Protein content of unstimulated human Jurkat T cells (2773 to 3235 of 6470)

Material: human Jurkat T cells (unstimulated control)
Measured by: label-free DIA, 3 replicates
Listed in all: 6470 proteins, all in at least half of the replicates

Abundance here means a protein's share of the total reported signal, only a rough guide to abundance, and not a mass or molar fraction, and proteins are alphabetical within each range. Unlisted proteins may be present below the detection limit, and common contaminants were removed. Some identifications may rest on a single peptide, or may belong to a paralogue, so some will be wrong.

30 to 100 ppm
gene	protein name
ABCB10	ATP-binding cassette sub-family B member 10, mitochondrial
ACBD7	Acyl-CoA-binding domain-containing protein 7
ACP2	Lysosomal acid phosphatase
AGFG1	Arf-GAP domain and FG repeat-containing protein 1
AKT1	RAC-alpha serine/threonine-protein kinase
ALKBH7	Alpha-ketoglutarate-dependent dioxygenase alkB homolog 7, mitochondrial
AMDHD2	N-acetylglucosamine-6-phosphate deacetylase
ANKFY1	Rabankyrin-5
ARMC8	Armadillo repeat-containing protein 8
ARMT1	Damage-control phosphatase ARMT1
ATOX1	Copper transport protein ATOX1
ATP2C1	Calcium-transporting ATPase type 2C member 1
ATXN3	Ataxin-3
BACC1	BPTF-associated chromatin complex component 1
BAG3	BAG family molecular chaperone regulator 3
BAG5	BAG family molecular chaperone regulator 5
BLOC1S1	Biogenesis of lysosome-related organelles complex 1 subunit 1
BLOC1S2	Biogenesis of lysosome-related organelles complex 1 subunit 2
BRD2	Bromodomain-containing protein 2
C8orf82	UPF0598 protein C8orf82
C9orf40	Uncharacterized protein C9orf40
CBX4	E3 SUMO-protein ligase CBX4
CCDC43	Coiled-coil domain-containing protein 43
CCDC51	Mitochondrial potassium channel
CCNB1	G2/mitotic-specific cyclin-B1
CDC20	Cell division cycle protein 20 homolog
CDCA7L/CDCA7	Cell division cycle-associated 7-like protein
CDKAL1	Threonylcarbamoyladenosine tRNA methylthiotransferase
CDKN2AIPNL	CDKN2AIP N-terminal-like protein
CERS2	Ceramide synthase 2
CHAF1A	Chromatin assembly factor 1 subunit A
CHID1	Chitinase domain-containing protein 1
CHMP2B	Charged multivesicular body protein 2b
CHRAC1	Chromatin accessibility complex protein 1
CISD1	CDGSH iron-sulfur domain-containing protein 1
CIT	Citron Rho-interacting kinase
CLCN7	H(+)/Cl(-) exchange transporter 7
CLP1	Polyribonucleotide 5'-hydroxyl-kinase Clp1
CMTR1	Cap-specific mRNA (nucleoside-2'-O-)-methyltransferase 1
CNOT9	CCR4-NOT transcription complex subunit 9
CSTF3	Cleavage stimulation factor subunit 3
CUL4B	Cullin-4B
CUL5	Cullin-5
CUTC	Copper homeostasis protein cutC homolog
CXCR4	C-X-C chemokine receptor type 4
DCTN5	Dynactin subunit 5
DGKA	Diacylglycerol kinase alpha
DHX37	Probable ATP-dependent RNA helicase DHX37
DNAJB14	DnaJ homolog subfamily B member 14
DTL	Denticleless protein homolog
EHD4	EH domain-containing protein 4
EIF2B2	Translation initiation factor eIF2B subunit beta
EIF4EBP2	Eukaryotic translation initiation factor 4E-binding protein 2
ELP2	Elongator complex protein 2
ELP3	Elongator complex protein 3
ERGIC3	Endoplasmic reticulum-Golgi intermediate compartment protein 3
EVL	Ena/VASP-like protein
EXOSC8	Exosome complex component RRP43
FAM210A	Protein FAM210A
FAR1	Fatty acyl-CoA reductase 1
FAT1	Protocadherin Fat 1
FBXO22	F-box only protein 22
FGD3	FYVE, RhoGEF and PH domain-containing protein 3
FLI1	Friend leukemia integration 1 transcription factor
FLYWCH1/FLYWCH2	FLYWCH-type zinc finger-containing protein 1
FLYWCH2	FLYWCH family member 2
GABPB1	GA-binding protein subunit beta-1
GALE	UDP-glucose 4-epimerase
GATAD2B	Transcriptional repressor p66-beta
GATB	Glutamyl-tRNA(Gln) amidotransferase subunit B, mitochondrial
GATC	Glutamyl-tRNA(Gln) amidotransferase subunit C, mitochondrial
GATD1	Glutamine amidotransferase-like class 1 domain-containing protein 1
GIMAP4	GTPase IMAP family member 4
GINS4	DNA replication complex GINS protein SLD5
GMPR2	GMP reductase 2
GPATCH4	G patch domain-containing protein 4
GRIPAP1	GRIP1-associated protein 1
GTF3C2	General transcription factor 3C polypeptide 2
HAUS4	HAUS augmin-like complex subunit 4
HAX1	HCLS1-associated protein X-1
HDDC2	5'-deoxynucleotidase HDDC2
HEXIM1/HEXIM2	Protein HEXIM1
HSD17B7	3-keto-steroid reductase/17-beta-hydroxysteroid dehydrogenase 7
HSD17B8	(3R)-3-hydroxyacyl-CoA dehydrogenase
HSF1	Heat shock factor protein 1
HSP90AA4P	Putative heat shock protein HSP 90-alpha A4
HTRA2	Serine protease HTRA2, mitochondrial
ICMT	Protein-S-isoprenylcysteine O-methyltransferase
IER3IP1	Immediate early response 3-interacting protein 1
INTS11	Integrator complex subunit 11
INTS9	Integrator complex subunit 9
IRF2BP1	Interferon regulatory factor 2-binding protein 1
ITM2A	Integral membrane protein 2A
KIF18B	Kinesin-like protein KIF18B
KIFC1	Kinesin-like protein KIFC1
KIN	DNA/RNA-binding protein KIN17
KPNA1	Importin subunit alpha-5
L2HGDH	L-2-hydroxyglutarate dehydrogenase, mitochondrial
LARP4B	La-related protein 4B
LDB1	LIM domain-binding protein 1
LEO1	RNA polymerase-associated protein LEO1
LRWD1	Leucine-rich repeat and WD repeat-containing protein 1
LYRM2	LYR motif-containing protein 2
MACF1	Microtubule-actin cross-linking factor 1, isoforms 1/2/3/4/5
MAD1L1	Mitotic spindle assembly checkpoint protein MAD1
MAP2K3/MAP2K6	Dual specificity mitogen-activated protein kinase kinase 3
MAP2K4	Dual specificity mitogen-activated protein kinase kinase 4
MAPKAPK5	MAP kinase-activated protein kinase 5
MDC1	Mediator of DNA damage checkpoint protein 1
MED17	Mediator of RNA polymerase II transcription subunit 17
MEMO1	Protein MEMO1
MIS12	Protein MIS12 homolog
MLLT1	Protein ENL
MLST8	Target of rapamycin complex subunit LST8
MPC1	Mitochondrial pyruvate carrier 1
MRPL18	Large ribosomal subunit protein uL18m
MRPL19	Large ribosomal subunit protein bL19m
MRPL2	Large ribosomal subunit protein uL2m
MRPL24	Large ribosomal subunit protein uL24m
MRPL34	Large ribosomal subunit protein bL34m
MRPL41	Large ribosomal subunit protein mL41
MRPL49	Large ribosomal subunit protein mL49
MRPL58	Large ribosomal subunit protein mL62
MRPS25	Small ribosomal subunit protein mS25
MRPS27	Small ribosomal subunit protein mS27
MSMO1	Methylsterol monooxygenase 1
MT-ND4	NADH-ubiquinone oxidoreductase chain 4
NAA20	N-alpha-acetyltransferase 20
NAGA	Alpha-N-acetylgalactosaminidase
NBPF26/NBPF1/NBPF8/…	NBPF family member NBPF26
NCAPD3	Condensin-2 complex subunit D3
NCAPG2	Condensin-2 complex subunit G2
NCAPH2	Condensin-2 complex subunit H2
NCOR1	Nuclear receptor corepressor 1
NDUFB9	NADH dehydrogenase [ubiquinone] 1 beta subcomplex subunit 9
NDUFS4	NADH dehydrogenase [ubiquinone] iron-sulfur protein 4, mitochondrial
NELFCD	Negative elongation factor C/D
NFKB1	Nuclear factor NF-kappa-B p105 subunit
NIP7	60S ribosome subunit biogenesis protein NIP7 homolog
NISCH	Nischarin
NKAP	NF-kappa-B-activating protein
NMRAL1	NmrA-like family domain-containing protein 1
NOL7	U3 small nucleolar RNA-associated protein NOL7
NOMO3/NOMO2	BOS complex subunit NOMO3
NOP53	Ribosome biogenesis protein NOP53
NPC1	NPC intracellular cholesterol transporter 1
NRM	Nurim
NT5DC1	5'-nucleotidase domain-containing protein 1
NUDCD3	NudC domain-containing protein 3
NUDT11	Diphosphoinositol polyphosphate phosphohydrolase 3-beta
NUFIP2	FMR1-interacting protein NUFIP2
OTULIN	Ubiquitin thioesterase otulin
OVCA2	Esterase OVCA2
PACC1	Proton-activated chloride channel
PBRM1	Protein polybromo-1
PCCB	Propionyl-CoA carboxylase beta chain, mitochondrial
PCYT1A	Choline-phosphate cytidylyltransferase A
PDLIM5	PDZ and LIM domain protein 5
PEX19	Peroxisomal biogenesis factor 19
PGGT1B	Geranylgeranyl transferase type-1 subunit beta
PHC2	Polyhomeotic-like protein 2
PHF14	PHD finger protein 14
PIP4K2C	Phosphatidylinositol 5-phosphate 4-kinase type-2 gamma
PLXNA1	Plexin-A1
PNKP	Bifunctional polynucleotide phosphatase/kinase
POLB	DNA polymerase beta
POLD3	DNA polymerase delta subunit 3
POLR1F	DNA-directed RNA polymerase I subunit RPA43
PPM1B/PPM1A	Protein phosphatase 1B
PPP2R2D	Serine/threonine-protein phosphatase 2A 55 kDa regulatory subunit B delta isoform
PPP4R3A	Serine/threonine-protein phosphatase 4 regulatory subunit 3A
PRKCQ	Protein kinase C theta type
PRP4K	Serine/threonine-protein kinase PRP4 homolog
PRPS1L1/PRPS1	Ribose-phosphate pyrophosphokinase 3
PSMC3IP	Homologous-pairing protein 2 homolog
PSMG3	Proteasome assembly chaperone 3
PTBP2	Polypyrimidine tract-binding protein 2
PTER	N-acetyltaurine hydrolase
PTPRK	Receptor-type tyrosine-protein phosphatase kappa
PTRH2	Peptidyl-tRNA hydrolase 2, mitochondrial
PURA	Transcriptional activator protein Pur-alpha
RAB3GAP2	Rab3 GTPase-activating protein non-catalytic subunit
RAB4A/RAB4B	Ras-related protein Rab-4A
RABEPK	Rab9 effector protein with kelch motifs
RABGGTB	Geranylgeranyl transferase type-2 subunit beta
RAD1	Cell cycle checkpoint protein RAD1
RALA/RALB	Ras-related protein Ral-A
RASAL3	RAS protein activator like-3
RBBP5	Retinoblastoma-binding protein 5
RBM12B	RNA-binding protein 12B
RBM5	RNA-binding protein 5
RBMX2	RNA-binding motif protein, X-linked 2
RDH14	Retinol dehydrogenase 14
REPS1	RalBP1-associated Eps domain-containing protein 1
RGS10	Regulator of G-protein signaling 10
RIOX2	Ribosomal oxygenase 2
RMDN1	Regulator of microtubule dynamics protein 1
RNF40	E3 ubiquitin-protein ligase BRE1B
ROMO1	Reactive oxygen species modulator 1
RPS6KA3	Ribosomal protein S6 kinase alpha-3
RPS6KB1	Ribosomal protein S6 kinase beta-1
RTF2	Replication termination factor 2
RUFY1	RUN and FYVE domain-containing protein 1
RUSF1	RUS family member 1
SBDS	Ribosome maturation protein SBDS
SCD5	Stearoyl-CoA desaturase 5
SCPEP1	Retinoid-inducible serine carboxypeptidase
SCRIB	Protein scribble homolog
SCRN2	Secernin-2
SEC23IP	SEC23-interacting protein
SELENOK	Selenoprotein K
SELPLG	P-selectin glycoprotein ligand 1
SERINC5	Serine incorporator 5
SFSWAP	Splicing factor, suppressor of white-apricot homolog
SLAIN2	SLAIN motif-containing protein 2
SLC12A2	Solute carrier family 12 member 2
SLC25A20	Mitochondrial carnitine/acylcarnitine carrier protein
SLC35B2	Adenosine 3'-phospho 5'-phosphosulfate transporter 1
SMAD4	Mothers against decapentaplegic homolog 4
SMARCD2	SWI/SNF-related matrix-associated actin-dependent regulator of chromatin subfamily D member 2
SMPD4	Sphingomyelin phosphodiesterase 4
SMYD5	Protein-lysine N-trimethyltransferase SMYD5
SNAP23	Synaptosomal-associated protein 23
SNUPN	Snurportin-1
SORBS3	Vinexin
SPC24	Kinetochore protein Spc24
SPC25	Kinetochore protein Spc25
SSBP4	Single-stranded DNA-binding protein 4
STAU2	Double-stranded RNA-binding protein Staufen homolog 2
STK38L	Serine/threonine-protein kinase 38-like
STRIP1	Striatin-interacting protein 1
STX12	Syntaxin-12
STXBP2	Syntaxin-binding protein 2
SWAP70	Switch-associated protein 70
SYAP1	Synapse-associated protein 1
SYF2	Pre-mRNA-splicing factor SYF2
SZRD1	SUZ RNA-binding domain-containing
TAF10	Transcription initiation factor TFIID subunit 10
TBL2	Transducin beta-like protein 2
TFB1M	Dimethyladenosine transferase 1, mitochondrial
TFIP11	Tuftelin-interacting protein 11
TIMM23/TIMM23B	Mitochondrial import inner membrane translocase subunit Tim23
TM7SF3	Transmembrane 7 superfamily member 3
TMED5	Transmembrane emp24 domain-containing protein 5
TMED7	Transmembrane emp24 domain-containing protein 7
TMEM126A	Transmembrane protein 126A
TMEM214	Transmembrane protein 214
TMEM263	Transmembrane protein 263
TMEM9	Proton-transporting V-type ATPase complex assembly regulator TMEM9
TP53I11	Tumor protein p53-inducible protein 11
TRAPPC1	Trafficking protein particle complex subunit 1
TRAPPC6B	Trafficking protein particle complex subunit 6B
TRIM11	E3 ubiquitin-protein ligase TRIM11
TRIM33	E3 ubiquitin-protein ligase TRIM33
TRMT61A	tRNA (adenine(58)-N(1))-methyltransferase catalytic subunit TRMT61A
TSPYL5	Testis-specific Y-encoded-like protein 5
TTC27	Tetratricopeptide repeat protein 27
TTI1	TELO2-interacting protein 1 homolog
TUBGCP2	Gamma-tubulin complex component 2
TUBGCP3	Gamma-tubulin complex component 3
TUBGCP4	Gamma-tubulin complex component 4
TWF1	Twinfilin-1
TXN2	Thioredoxin, mitochondrial
UBAC2	Ubiquitin-associated domain-containing protein 2
UBE4A	Ubiquitin conjugation factor E4 A
UBR5	E3 ubiquitin-protein ligase UBR5
USP3	Ubiquitin carboxyl-terminal hydrolase 3
UTP6	U3 small nucleolar RNA-associated protein 6 homolog
VAMP7	Vesicle-associated membrane protein 7
VPS11	Vacuolar protein sorting-associated protein 11 homolog
VRK3	Serine/threonine-protein kinase VRK3
VTI1A	Vesicle transport through interaction with t-SNAREs homolog 1A
WAC	WW domain-containing adapter protein with coiled-coil
WDR48	WD repeat-containing protein 48
WDR76	WD repeat-containing protein 76
YARS2	Tyrosine--tRNA ligase, mitochondrial
ZC3H18	Zinc finger CCCH domain-containing protein 18
ZC3H7A	Zinc finger CCCH domain-containing protein 7A
ZC3HC1	Zinc finger C3HC-type protein 1
ZCCHC8	Zinc finger CCHC domain-containing protein 8
ZFR	Zinc finger RNA-binding protein
ZMAT2	Zinc finger matrin-type protein 2
ZNF24	Zinc finger protein 24
ZNF330	Zinc finger protein 330
ZWINT	Outer kinetochore KNL1 complex subunit ZWINT

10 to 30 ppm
symbol	name
ABCC1	Multidrug resistance-associated protein 1
ABHD14B	Putative protein-lysine deacylase ABHD14B
ACADS	Short-chain specific acyl-CoA dehydrogenase, mitochondrial
ACBD6	Acyl-CoA-binding domain-containing protein 6
ADD1	Alpha-adducin
ADPGK	ADP-dependent glucokinase
ALDH6A1	Methylmalonate-semialdehyde/malonate-semialdehyde dehydrogenase [acylating], mitochondrial
ANKLE2	Ankyrin repeat and LEM domain-containing protein 2
ANKMY2	Ankyrin repeat and MYND domain-containing protein 2
AP1S1	AP-1 complex subunit sigma-1A
AP3D1	AP-3 complex subunit delta-1
ASMTL	Probable bifunctional dTTP/UTP pyrophosphatase/methyltransferase protein
ATP6AP2	Renin receptor
ATPAF2	ATP synthase mitochondrial F1 complex assembly factor 2
AUH	Methylglutaconyl-CoA hydratase, mitochondrial
AURKB	Aurora kinase B
AVL9	Late secretory pathway protein AVL9 homolog
BCL7C	B-cell CLL/lymphoma 7 protein family member C
BCR	Breakpoint cluster region protein
BTAF1	TATA-binding protein-associated factor 172
C2CD5	C2 domain-containing protein 5
CAND2/CAND1	Cullin-associated NEDD8-dissociated protein 2
CC2D1A	Coiled-coil and C2 domain-containing protein 1A
CCDC9	Coiled-coil domain-containing protein 9
CCNT1	Cyclin-T1
CD38	ADP-ribosyl cyclase/cyclic ADP-ribose hydrolase 1
CD53	Leukocyte surface antigen CD53
CEP170	Centrosomal protein of 170 kDa
CEP43	Centrosomal protein 43
CEP97	Centrosomal protein of 97 kDa
CERT1	Ceramide transfer protein
CHMP3	Charged multivesicular body protein 3
CKS2	Cyclin-dependent kinases regulatory subunit 2
CLK3	Dual specificity protein kinase CLK3
CLN6	Ceroid-lipofuscinosis neuronal protein 6
CNOT7	CCR4-NOT transcription complex subunit 7
COG8	Conserved oligomeric Golgi complex subunit 8
CORO1B	Coronin-1B
CRYBG1	Beta/gamma crystallin domain-containing protein 1
CTPS2	CTP synthase 2
CWC22	Pre-mRNA-splicing factor CWC22 homolog
DAXX	Death domain-associated protein 6
DCAF1	DDB1- and CUL4-associated factor 1
DCAKD	Dephospho-CoA kinase domain-containing protein
DDB2	DNA damage-binding protein 2
DERPC	Decreased expression in renal and prostate cancer protein
DNAJC5	DnaJ homolog subfamily C member 5
DOCK7	Dedicator of cytokinesis protein 7
EED	Polycomb protein EED
EIF2AK2	Interferon-induced, double-stranded RNA-activated protein kinase
EPS15	Epidermal growth factor receptor substrate 15
ESF1	ESF1 homolog
ETNK1	Ethanolamine kinase 1
EXOC1	Exocyst complex component 1
FLII	Protein flightless-1 homolog
FOXK1	Forkhead box protein K1
FOXRED1	FAD-dependent oxidoreductase domain-containing protein 1
GDE1	Glycerophosphodiester phosphodiesterase 1
GIPC1	PDZ domain-containing protein GIPC1
GOLGA7	Golgin subfamily A member 7
GOSR1	Golgi SNAP receptor complex member 1
GSTM2	Glutathione S-transferase Mu 2
H2AC4/H2AC25	Histone H2A type 1-B/E
HARS2	Histidine--tRNA ligase, mitochondrial
HAUS6	HAUS augmin-like complex subunit 6
HK2	Hexokinase-2
HMG20A	High mobility group protein 20A
IFT25	Intraflagellar transport protein 25 homolog
ILK	Scaffold protein ILK
ILVBL	2-hydroxyacyl-CoA lyase 2
IVNS1ABP	Influenza virus NS1A-binding protein
KCMF1	E3 ubiquitin-protein ligase KCMF1
KDM5C	Lysine-specific demethylase 5C
LARP7	La-related protein 7
LIG4	DNA ligase 4
LIMD1	LIM domain-containing protein 1
LIMS1	LIM and senescent cell antigen-like-containing domain protein 1
LIN7C	Protein lin-7 homolog C
LLGL1	Lethal(2) giant larvae protein homolog 1
LMAN2L	VIP36-like protein
LPCAT1	Lysophosphatidylcholine acyltransferase 1
LSG1	Large subunit GTPase 1 homolog
MED20	Mediator of RNA polymerase II transcription subunit 20
MED4	Mediator of RNA polymerase II transcription subunit 4
METTL3	N(6)-adenosine-methyltransferase catalytic subunit METTL3
MGAT2	Alpha-1,6-mannosyl-glycoprotein 2-beta-N-acetylglucosaminyltransferase
MIEF1	Mitochondrial dynamics protein MIEF1
MMS19	MMS19 nucleotide excision repair protein homolog
MOB2	MOB kinase activator 2
MOB3A	MOB kinase activator 3A
MON2	Protein MON2 homolog
MORF4L1	Mortality factor 4-like protein 1
MPC2	Mitochondrial pyruvate carrier 2
MPP2/PALS2	MAGUK p55 subfamily member 2
MRPL22	Large ribosomal subunit protein uL22m
MRPL47	Large ribosomal subunit protein uL29m
MRPS18A	Large ribosomal subunit protein mL66
MT-ATP8	ATP synthase F(0) complex subunit 8
MTFP1	Mitochondrial fission process protein 1
MTX2	Metaxin-2
MVB12A	Multivesicular body subunit 12A
MYADM	Myeloid-associated differentiation marker
NAA25	N-alpha-acetyltransferase 25, NatB auxiliary subunit
NEDD4L	E3 ubiquitin-protein ligase NEDD4-like
NIPBL	Nipped-B-like protein
NKRF	NF-kappa-B-repressing factor
NLN	Neurolysin, mitochondrial
NOSIP	Nitric oxide synthase-interacting protein
NSMCE3	Non-structural maintenance of chromosomes element 3 homolog
OPA1	Dynamin-like GTPase OPA1, mitochondrial
PAM16	Mitochondrial import inner membrane translocase subunit TIM16
PAPSS2	Bifunctional 3'-phosphoadenosine 5'-phosphosulfate synthase 2
PDCL	Phosducin-like protein
PEX11B	Peroxisomal membrane protein 11B
PEX3	Peroxisomal biogenesis factor 3
PHPT1	14 kDa phosphohistidine phosphatase
PIAS1/PIAS2	E3 SUMO-protein ligase PIAS1
PLD3	5'-3' exonuclease PLD3
POGZ	Pogo transposable element with ZNF domain
PPP1R10	Serine/threonine-protein phosphatase 1 regulatory subunit 10
PPP4R3B	Serine/threonine-protein phosphatase 4 regulatory subunit 3B
PRPF39	Pre-mRNA-processing factor 39
PRXL2A	Peroxiredoxin-like 2A
PSME4	Proteasome activator complex subunit 4
PTP4A2	Protein tyrosine phosphatase type IVA 2
PTPRA	Receptor-type tyrosine-protein phosphatase alpha
QPRT	Nicotinate-nucleotide pyrophosphorylase [carboxylating]
RAP2B	Ras-related protein Rap-2b
RBM33	RNA-binding protein 33
RBM34	RNA-binding protein 34
RCOR1	REST corepressor 1
RFX1	MHC class II regulatory factor RFX1
RHOT2	Mitochondrial Rho GTPase 2
RRP8	Ribosomal RNA-processing protein 8
RSBN1L	Lysine-specific demethylase RSBN1L
RSRC2	Arginine/serine-rich coiled-coil protein 2
SBNO1	Protein strawberry notch homolog 1
SDCBP	Syntenin-1
SETMAR	Histone-lysine N-methyltransferase SETMAR
SFXN3	Sideroflexin-3
SKP2	S-phase kinase-associated protein 2
SMAD1/SMAD5	Mothers against decapentaplegic homolog 1
SNIP1	Smad nuclear-interacting protein 1
SPRYD4	SPRY domain-containing protein 4
SREK1	Splicing regulatory glutamine/lysine-rich protein 1
SRPRA	Signal recognition particle receptor subunit alpha
STAM	Signal transducing adapter molecule 1
TAOK1/TAOK3	Serine/threonine-protein kinase TAO1
TAPT1	Transmembrane anterior posterior transformation protein 1 homolog
TATDN1	Deoxyribonuclease TATDN1
TAX1BP3	Tax1-binding protein 3
TELO2	Telomere length regulation protein TEL2 homolog
THAP11	THAP domain-containing protein 11
TIMM8A	Mitochondrial import inner membrane translocase subunit Tim8 A
TMED8	Protein TMED8
TMEM160	Transmembrane protein 160
TMEM165	Putative divalent cation/proton antiporter TMEM165
TOLLIP	Toll-interacting protein
TOMM70	Mitochondrial import receptor subunit TOM70
TRIQK	Triple QxxK/R motif-containing protein
TTI2	TELO2-interacting protein 2
TXLNG	Gamma-taxilin
UBE2B	Ubiquitin-conjugating enzyme E2 B
UIMC1	BRCA1-A complex subunit RAP80
UTP20	Small subunit processome component 20 homolog
VKORC1L1	Vitamin K epoxide reductase complex subunit 1-like protein 1
VPS13A	Intermembrane lipid transfer protein VPS13A
VPS16	Vacuolar protein sorting-associated protein 16 homolog
WDR26	WD repeat-containing protein 26
WDR46	WD repeat-containing protein 46
WDR75	WD repeat-containing protein 75
WWP2/ITCH	NEDD4-like E3 ubiquitin-protein ligase WWP2
YRDC	Threonylcarbamoyl-AMP synthase
ZCRB1	Zinc finger CCHC-type and RNA-binding motif-containing protein 1
ZDHHC13/ZDHHC17	Palmitoyltransferase ZDHHC13
ZFAND6	AN1-type zinc finger protein 6
ZGPAT	Zinc finger CCCH-type with G patch domain-containing protein
ZNHIT2	Zinc finger HIT domain-containing protein 2